# Proteins of uninoculated soybean roots (Williams 82) grown in aeroponics [1-333 of 7013]

Soybean plants of cultivar Williams 82 were grown for two weeks in an aeroponic system misted with a nitrogen-poor nutrient solution and harvested just before inoculation with rhizobia. Root tips were removed, and roots from several plants were pooled and ground before protein extraction. Nitrogen starvation like this primes legume roots for nodulation by nitrogen-fixing bacteria.

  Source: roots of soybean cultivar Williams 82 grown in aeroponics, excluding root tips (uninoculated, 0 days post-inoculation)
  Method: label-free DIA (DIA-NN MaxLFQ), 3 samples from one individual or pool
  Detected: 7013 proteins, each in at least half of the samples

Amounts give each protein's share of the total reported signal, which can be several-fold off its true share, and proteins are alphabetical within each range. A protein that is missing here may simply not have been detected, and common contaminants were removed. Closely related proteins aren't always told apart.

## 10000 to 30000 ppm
gene	protein
GLYMA_01G127200	Dirigent protein
GLYMA_05G114900	Elongation factor 1-alpha
GLYMA_09G023000	Peroxidase
GLYMA_15G026500	Lipoxygenase
H4	G.max mRNA from stress-induced gene (H4)
LOC100500685	NAD(P)H dehydrogenase (quinone)

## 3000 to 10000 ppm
gene	protein_name
A0A0R0HEQ3	Histone H2B
apx2	L-ascorbate peroxidase
ATPA	ATP synthase subunit alpha, mitochondrial
GLYMA_04G193500	Glyceraldehyde-3-phosphate dehydrogenase
GLYMA_05G157300	Tubulin alpha chain
GLYMA_07G006900	Lipoxygenase
GLYMA_09G022400	Peroxidase
GLYMA_12G019800	NAD-dependent epimerase/dehydratase domain-containing protein
GLYMA_12G064000	Uncharacterized protein
GLYMA_14G176900	14-3-3 domain-containing protein
GLYMA_15G128700	Peroxidase
GLYMA_15G128800	Peroxidase
GLYMA_15G129100	peroxidase
GLYMA_17G019300	Amine oxidase
H-1	Ferritin
HSP26-A	Probable glutathione S-transferase
HSP90-2	HSP90-2
IFR1	Isoflavone reductase
LOC100499848	Bet v I/Major latex protein domain-containing protein
LOC100500084	monodehydroascorbate reductase (NADH)
LOC100776330	Elongation factor 1-alpha
LOC100784112	Malic enzyme
LOC100789844	Phytocyanin domain-containing protein
LOC100794623	CRAL-TRIO domain-containing protein
LOC100797704	Actin
LOC100797948	ATP synthase subunit beta
LOC100811084	phosphopyruvate hydratase
LOC100812309	Peroxidase
LOC100817682	FAD/NAD(P)-binding domain-containing protein
LOC547643	5-methyltetrahydropteroyltriglutamate--homocysteine S-methyltransferase
LOX1.4	Seed linoleate 9S-lipoxygenase
LOX1.5	Linoleate 9S-lipoxygenase-4

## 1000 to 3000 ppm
gene_name	protein
100801599	glucan endo-1,3-beta-D-glucosidase
A0A0R0E4P4	Laccase
A0A0R0HQQ2	thioredoxin-dependent peroxiredoxin
A0A0R0IAF2	Glutaredoxin-dependent peroxiredoxin
A0A0R0JJA1	GTP-binding nuclear protein
AKR1	Probable aldo-keto reductase 1
ALDH2C5	Aldehyde dehydrogenase domain-containing protein
CHI1A	Chalcone--flavanone isomerase 1A
CHR6	NADP-dependent oxidoreductase domain-containing protein
CYP2	Peptidyl-prolyl cis-trans isomerase 2
DRR1	Dirigent protein
GLYMA_02G222400	Fructose-bisphosphate aldolase
GLYMA_03G147900	Dirigent protein
GLYMA_03G185900	Tonoplast intrinsic protein
GLYMA_04G092600	14-3-3 domain-containing protein
GLYMA_04G099900	14-3-3 domain-containing protein
GLYMA_05G152000	Adenosylhomocysteinase
GLYMA_05G219400	ER-binding immunoglobulin protein BiP4
GLYMA_06G024100	Tubulin beta chain
GLYMA_07G115900	Nucleoside diphosphate kinase
GLYMA_08G165400	Phosphoglycerate kinase
GLYMA_08G363800	14-3-3 domain-containing protein
GLYMA_10G066700	Fructose-bisphosphate aldolase
GLYMA_10G224200	40S ribosomal protein S18
GLYMA_10G245200	Small ribosomal subunit protein eS1
GLYMA_11G098700	Peptidyl-prolyl cis-trans isomerase
GLYMA_11G150300	Dirigent protein
GLYMA_13G293500	FAS1 domain-containing protein
GLYMA_14G005700	NADP-dependent oxidoreductase domain-containing protein
GLYMA_14G189400	Fructose-bisphosphate aldolase
GLYMA_15G177800	Cysteine proteinase
GLYMA_15G218900	Bet v I/Major latex protein domain-containing protein
GLYMA_16G073600	Enoyl reductase (ER) domain-containing protein
GLYMA_17G030100	Bet v I/Major latex protein domain-containing protein
GLYMA_18G064400	Histone H4
GLYMA_19G259300	L-gulonolactone oxidase
GLYMA_20G003500	Isoliquiritigenin 2'-O-methyltransferase
GLYMA_20G213700	N-acetylserotonin methyltransferase
GSTU30	glutathione transferase
I1JY56	Actin
I1KU21	Tr-type G domain-containing protein
I1MXL3	Cysteine proteinase
IDH1	Isocitrate dehydrogenase [NADP]
IFR4	Isoflavone reductase
KTI-3	Putative Kunitz trypsin protease inhibitor
LOC100305465	Histone H2A
LOC100305867	Bet v I/Major latex protein domain-containing protein
LOC100306416	Histone H3
LOC100306559	Band 7 domain-containing protein
LOC100527197	UspA domain-containing protein
LOC100527699	Bet v I/Major latex protein domain-containing protein
LOC100527731	Bet v I/Major latex protein domain-containing protein
LOC100777627	Translation elongation factor EF1B beta/delta subunit guanine nucleotide exchange domain-containing protein
LOC100777767	Uncharacterized protein
LOC100778253	Dihydroflavonol 4-reductase
LOC100779904	Histone H4
LOC100782549	Peroxidase
LOC100783078	isopentenyl-diphosphate Delta-isomerase
LOC100784487	Tubulin alpha chain
LOC100786735	ATP-dependent RNA helicase
LOC100788619	Enoyl reductase (ER) domain-containing protein
LOC100789420	Cupin type-1 domain-containing protein
LOC100790249	Dienelactone hydrolase domain-containing protein
LOC100790268	adenylate kinase
LOC100792857	Enoyl reductase (ER) domain-containing protein
LOC100794734	phosphoglycerate mutase (2,3-diphosphoglycerate-independent)
LOC100795412	Peroxidase
LOC100795745	ATP citrate synthase
LOC100795875	Uncharacterized protein
LOC100799179	GH18 domain-containing protein
LOC100799342	HMA domain-containing protein
LOC100799691	Peroxidase
LOC100801918	Alcohol dehydrogenase
LOC100803804	NAD(P)H dehydrogenase (quinone)
LOC100806580	Plasma membrane ATPase
LOC100807341	Actin
LOC100807342	Glyceraldehyde-3-phosphate dehydrogenase
LOC100810088	Aconitate hydratase
LOC100811402	Malate dehydrogenase
LOC100811654	60S ribosomal protein L12
LOC100814192	fructokinase
LOC100816075	Uncharacterized protein
LOC100817577	Pyruvate dehydrogenase E1 component subunit beta
LOC100818028	transketolase
LOC100818243	RING-type domain-containing protein
LOC100819937	Peroxidase
LOC100820325	Benzyl alcohol O-benzoyltransferase
LOC547698	Ferritin
LOC548014	Small ribosomal subunit protein uS2
LOC548082	Glutamine synthetase
Mdh1	Malate dehydrogenase
OAS-TL7	Cysteine synthase
PPC1	Phosphoenolpyruvate carboxylase
PRO1/PRO2	Profilin-1
SEOf	Sieve element occlusion f
SFERH-2	Ferritin
SS	Sucrose synthase
TCTP	Translationally-controlled tumor protein homolog
TUBB	Tubulin beta chain

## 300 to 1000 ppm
gene	protein_name
A0A0R0EK54	glucose-6-phosphate dehydrogenase (NADP(+))
A0A0R0G3G4	40S ribosomal protein S12
A0A0R0H6W8	Aquaporin PIP2-5
A0A0R0HEI5	Uncharacterized protein
A0A0R0L1G2	Uncharacterized protein
AOC3	allene-oxide cyclase
AOC6	allene-oxide cyclase
Aox2b	Ubiquinol oxidase
atpB	ATP synthase subunit beta, chloroplastic
BADH1	aminobutyraldehyde dehydrogenase
C6SVK2	60S ribosomal protein L22-2
C6SZ18	40S ribosomal protein S28
C6TGD9	malate dehydrogenase
CAM-2	Calmodulin-2
CAT1	Catalase-1/2
CDC48	Cell division cycle protein 48 homolog
CHI4A	Chalcone-flavonone isomerase family protein
CYSTATIN	Cysteine proteinase inhibitor
DHAR4	glutathione dehydrogenase (ascorbate)
EF1BGAMMA3	EF1Bgamma class glutathione S-transferase
GAD	Glutamate decarboxylase
gdh1	Glutamate dehydrogenase
GF14D	14-3-3-like protein D
GLYI-7	lactoylglutathione lyase
GLYMA_01G239500	Alpha/beta hydrolase fold-3 domain-containing protein
GLYMA_02G120900	UDP-arabinopyranose mutase
GLYMA_02G160500	HMA domain-containing protein
GLYMA_02G302500	Histidine kinase/HSP90-like ATPase domain-containing protein
GLYMA_03G029400	Pectinesterase
GLYMA_03G050100	Ferritin
GLYMA_04G032600	Glucose-6-phosphate isomerase
GLYMA_04G195100	Translation elongation factor EF1B beta/delta subunit guanine nucleotide exchange domain-containing protein
GLYMA_05G033500	aminobutyraldehyde dehydrogenase
GLYMA_05G103600	Peroxidase
GLYMA_05G243800	Uncharacterized protein
GLYMA_06G078500	Proteasome subunit beta
GLYMA_06G094400	14-3-3 domain-containing protein
GLYMA_06G302600	Peroxidase
GLYMA_07G180100	acetyl-CoA C-acyltransferase
GLYMA_07G214700	caffeoyl-CoA O-methyltransferase
GLYMA_07G251300	CASP-like protein
GLYMA_08G024200	DEK-C domain-containing protein
GLYMA_08G061200	NAD(P)H dehydrogenase (quinone)
GLYMA_08G224400	V-type proton ATPase catalytic subunit A
GLYMA_08G230100	Bet v I/Major latex protein domain-containing protein
GLYMA_08G233300	Peptidase C14 caspase domain-containing protein
GLYMA_08G246700	Uncharacterized protein
GLYMA_09G269600	NAD-dependent epimerase/dehydratase domain-containing protein
GLYMA_10G044000	ADF-H domain-containing protein
GLYMA_10G067500	monodehydroascorbate reductase (NADH)
GLYMA_10G292200	Chalcone-flavonone isomerase family protein
GLYMA_11G030100	EF-hand domain-containing protein
GLYMA_11G070300	NmrA-like domain-containing protein
GLYMA_11G102100	Alanine--tRNA ligase
GLYMA_12G017900	Rhodanese domain-containing protein
GLYMA_13G073200	Translation elongation factor EF1B beta/delta subunit guanine nucleotide exchange domain-containing protein
GLYMA_13G144800	Adenosine kinase
GLYMA_13G291300	Ketol-acid reductoisomerase
GLYMA_15G022700	Ribosomal eL28/Mak16 domain-containing protein
GLYMA_15G038100	Triose-phosphate isomerase
GLYMA_15G056800	peptidylprolyl isomerase
GLYMA_15G131300	Stress up-regulated Nod 19 protein
GLYMA_17G045800	Sucrose synthase
GLYMA_18G041100	Glutamine synthetase
GLYMA_18G251300	Uncharacterized protein
GLYMA_19G114500	5-methyltetrahydropteroyltriglutamate--homocysteine S-methyltransferase
GLYMA_20G114000	Protein phosphatase 2A structural subunit
GLYMA_20G122500	Fructose-bisphosphate aldolase
GND	6-phosphogluconate dehydrogenase, decarboxylating
GSTF5	glutathione transferase
GSTU21	Glutathione S-transferase
GSTU4	glutathione transferase
GY1	Glycinin G1
HIDH	2-hydroxyisoflavanone dehydratase
HIR1	Band 7 domain-containing protein
HSP90-1	HSP90-1
I1JDH6	S5 DRBM domain-containing protein
I1KZJ0	Uncharacterized protein
I1LHU4	NmrA-like domain-containing protein
I1M5L7	Ig-like domain-containing protein
I1M6P8	dihydrolipoyllysine-residue succinyltransferase
I1MY38	Histidine kinase/HSP90-like ATPase domain-containing protein
IFS2	2-hydroxyisoflavanone synthase
LOC100170734	acetyl-CoA C-acyltransferase
LOC100305517	Glutaredoxin domain-containing protein
LOC100305601	NAD(P)H dehydrogenase (quinone)
LOC100306201	Bet v I/Major latex protein domain-containing protein
LOC100306609	WBb98N11.9 protein
LOC100499632	Eukaryotic translation initiation factor 5A
LOC100499665	40S ribosomal protein S14
LOC100499803	V-type proton ATPase subunit G
LOC100499895	Developmentally-regulated plasma membrane polypeptide
LOC100499929	Cytochrome c domain-containing protein
LOC100500043	Large ribosomal subunit protein uL23 N-terminal domain-containing protein
LOC100500164	Large ribosomal subunit protein uL15/eL18 domain-containing protein
LOC100527191	CBS domain-containing protein
LOC100527505	10 kDa chaperonin
LOC100527664	40S ribosomal protein S8
LOC100527768	Histone H2A
LOC100775837	Peroxidase
LOC100776357	glucan endo-1,3-beta-D-glucosidase
LOC100777319	Uncharacterized protein
LOC100777482	60S acidic ribosomal protein P0
LOC100777558	cinnamyl-alcohol dehydrogenase
LOC100777674	RuBisCO large subunit-binding protein subunit beta, chloroplastic
LOC100778205	Uncharacterized protein
LOC100779395	FAD-binding PCMH-type domain-containing protein
LOC100780082	fructokinase
LOC100781142	Actin
LOC100781297	NADP-dependent oxidoreductase domain-containing protein
LOC100781418	Citrate synthase
LOC100781465	Isopropylmalate dehydrogenase-like domain-containing protein
LOC100781680	oxoglutarate dehydrogenase (succinyl-transferring)
LOC100782753	Uncharacterized protein
LOC100783766	Glutathione reductase
LOC100783905	Beta-galactosidase
LOC100784434	Phospholipase D
LOC100785157	Thioredoxin domain-containing protein
LOC100785788	GH18 domain-containing protein
LOC100786103	Isocitrate dehydrogenase
LOC100786733	40S ribosomal protein S12
LOC100786734	Plasma membrane-associated cation-binding protein 1
LOC100786828	Large ribosomal subunit protein uL4 C-terminal domain-containing protein
LOC100787058	Tubulin alpha chain
LOC100787210	Adenosylhomocysteinase
LOC100787814	ABC transporter domain-containing protein
LOC100787994	S-adenosylmethionine synthase
LOC100788152	PRA1 family protein
LOC100788218	ATP-dependent RNA helicase
LOC100789705	ATP synthase subunit beta
LOC100789942	ADP/ATP translocase
LOC100790990	Oligomycin sensitivity conferral protein
LOC100791628	Germin-like protein
LOC100792107	spermidine synthase
LOC100793764	Vacuolar proton pump subunit B
LOC100794066	UTP--glucose-1-phosphate uridylyltransferase
LOC100794152	Ubiquitin-like domain-containing protein
LOC100796117	Malic enzyme
LOC100796543	RRM domain-containing protein
LOC100796669	S-formylglutathione hydrolase
LOC100799162	Peroxidase
LOC100799747	Pyruvate kinase
LOC100800698	Stromal 70 kDa heat shock-related protein, chloroplastic
LOC100800747	KH type-2 domain-containing protein
LOC100800967	10 kDa chaperonin
LOC100801791	NADP-dependent oxidoreductase domain-containing protein
LOC100802040	Uncharacterized protein
LOC100802118	Dienelactone hydrolase domain-containing protein
LOC100802137	Large ribosomal subunit protein uL2 C-terminal domain-containing protein
LOC100802658	Peptidase C14 caspase domain-containing protein
LOC100802854	Proteasome subunit alpha type
LOC100803020	Succinate dehydrogenase [ubiquinone] flavoprotein subunit, mitochondrial
LOC100803239	Small ribosomal subunit protein uS7 domain-containing protein
LOC100803358	Lipoxygenase
LOC100803418	Spermidine hydroxycinnamoyl transferase
LOC100803962	UDP-glucose 6-dehydrogenase
LOC100804076	40S ribosomal protein S6
LOC100805113	NAD(P)H dehydrogenase (quinone)
LOC100806382	CRAL-TRIO domain-containing protein
LOC100806595	Peroxidase
LOC100806731	Vacuolar protein sorting-associated protein 62
LOC100808230	Cytosol aminopeptidase domain-containing protein
LOC100808508	Nitrile-specifier protein 5
LOC100808747	Small ribosomal subunit protein eS1
LOC100809416	NADPH-dependent aldehyde reductase-like protein, chloroplastic
LOC100809530	NAD(P)H dehydrogenase (quinone)
LOC100809668	Enoyl reductase (ER) domain-containing protein
LOC100810850	fumarate hydratase
LOC100811095	NAD-dependent epimerase/dehydratase domain-containing protein
LOC100811336	40S ribosomal protein S4
LOC100811399	glycerophosphodiester phosphodiesterase
LOC100811552	Mitochondrial-processing peptidase subunit beta, mitochondrial
LOC100811946	T-complex protein 1 subunit zeta
LOC100813980	FAD/NAD(P)-binding domain-containing protein
LOC100814039	Heat shock 70 kDa protein, mitochondrial
LOC100814751	20 kDa chaperonin, chloroplastic
LOC100815330	Cysteine synthase
LOC100815417	Serine hydroxymethyltransferase
LOC100815477	Lipoxygenase
LOC100815850	Small ribosomal subunit protein uS7 domain-containing protein
LOC100816855	Translation elongation factor EF1B beta/delta subunit guanine nucleotide exchange domain-containing protein
LOC100817799	Cytochrome c domain-containing protein
LOC100818117	Clathrin light chain
LOC100818544	Chaperonin CPN60-2, mitochondrial
LOC100818990	dihydropyrimidine dehydrogenase (NADP(+))
LOC100819264	D-3-phosphoglycerate dehydrogenase
LOC102667724	Peroxidase
LOC102670317	NADP-dependent oxidoreductase domain-containing protein
LOC106796332	Peroxidase
OAS-TL1	Cysteine synthase
PIP2-4	Aquaporin PIP2-4
POD	Peroxidase
PR-10	Stress-induced protein SAM22
Q03773	Glucan endo-1,3-beta-glucosidase
SGF14O	14-3-3 domain-containing protein
TIP4-1	Uncharacterized protein

Peroxidases, lipoxygenases and redox enzymes such as NAD(P)H quinone dehydrogenase and ascorbate peroxidase rank among the most abundant proteins, alongside glycolytic enzymes, elongation factor 1-alpha, actin and tubulin. Enzymes of the isoflavonoid pathway, including isoflavone reductase and chalcone isomerase, are also prominent, consistent with the flavonoid-rich metabolism of soybean roots. The three replicates are repeated measurements of a single pool of plants, not independent plants.